Kbtbd8 Kelch repeat and BTB domain-containing protein 8, Mus musculus

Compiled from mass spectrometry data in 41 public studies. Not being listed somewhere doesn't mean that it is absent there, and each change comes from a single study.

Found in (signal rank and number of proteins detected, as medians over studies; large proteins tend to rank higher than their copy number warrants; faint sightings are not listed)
late 2-cell embryo | #130 of 5200 (2 studies, 100 to 150)
late 1-cell embryo | #140 of 5200 (2 studies, 120 to 170)
MII oocytes | #170 of 3800 (4 studies, 99 to 420)
4-cell embryo | #140 of 1700 (4 studies, 120 to 190)
8-cell embryo | #150 of 1900 (4 studies, 120 to 200)
2-cell embryo | #160 of 1800 (2 studies, 120 to 190)
metaphase II oocytes | #150 of 1600 (1 study)
1-cell embryo | #180 of 2000 (2 studies, 140 to 230)
morula | #220 of 2400 (4 studies, 150 to 300)
oocytes and preimplantation embryos | #260 of 2600 (1 study)
germinal vesicle oocytes | #390 of 3800 (2 studies, 230 to 550)
full-grown oocytes | #510 of 3200 (2 studies, 500 to 510)
oocytes | #470 of 2000 (6 studies, 260 to 810)
blastocyst | #750 of 2000 (3 studies, 620 to 860)
mini-oocytes | #2100 of 6000 (1 study)
round spermatids | #2400 of 6100 (2 studies, 1200 to 3700)
testis | #3200 of 8400 (3 studies, 2900 to 4000)
embryonic stem cells | #3100 of 5300 (11 studies, middle half 2800 to 3600)
activated CD4+ T cells | #3100 of 4800 (1 study)
spermatogonia | #3500 of 5900 (2 studies, 2300 to 4700)
gastruloids | #3700 of 5500 (1 study)
pluripotent stem cells | #4700 of 7000 (1 study)

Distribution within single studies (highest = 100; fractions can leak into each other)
2-cell embryo 100, 4-cell embryo 93, 8-cell embryo 91, 1-cell embryo 85, down to blastocyst 9
late 2-cell embryo 100, MII oocytes 96, 4-cell embryo 92, 8-cell embryo 79, down to blastocyst 18

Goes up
membrane fraction of bone marrow cells from INR leukemic mice co-cultured with bone marrow endothelial cells; Compound 27 Elovl1 inhibitor (7 days) vs vehicle: 1.7× (n=3)
mouse E14Tg2a embryonic stem cells; 2iL to serum/LIF for 3 days vs 2iL: 1.7× (n=3)
mouse E14Tg2a embryonic stem cells; 2iL to serum/LIF for 7 days vs 2iL: 2× (n=3)
oocytes isolated from mouse ovaries; postnatal day 15 vs day 10: 12× (n=6)
oocytes isolated from mouse ovaries; postnatal day 21 vs day 15: 1.5× (n=6)

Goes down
splenic follicular B cells from mice, sorted and activated in culture with anti-IgM and IL-4 for 24 h; Myc knockout vs control: 2.6× (n=3)
blastocysts from C57BL/6J female x PWK/PhJ male mice, cultured in vitro from 8-cell embryos vs full-grown oocytes of C57BL/6J female mice; blastocyst vs full-grown oocyte: 58× (n=2)
mouse E14 embryonic stem cells; mTOR inhibitor (48 h) vs untreated: 2.4× (n=3)
mouse embryonic stem cell-derived gastruloids; 120 h vs 0 h: 1.6× (n=3)
mouse MH22a hepatoma cells; tirapazamine-resistant subline (kept in 5 µM tirapazamine) vs parental line: 1.6× (n=3)
oocyte-like cells (mini-oocytes) induced in culture from mouse embryonic stem cells vs fully grown oocytes collected from ovaries of mice; 4F mini-oocytes (day 21) vs in vivo fully grown oocytes: 8.5× (n=3)
oocyte-like cells (mini-oocytes) induced in culture from mouse embryonic stem cells vs fully grown oocytes collected from ovaries of mice; 8F mini-oocytes (day 21) vs in vivo fully grown oocytes: 9.5× (n=3)
mouse oocytes and pre-implantation embryos, zona pellucida removed; morula vs 8-cell embryo: 1.8× (n=2)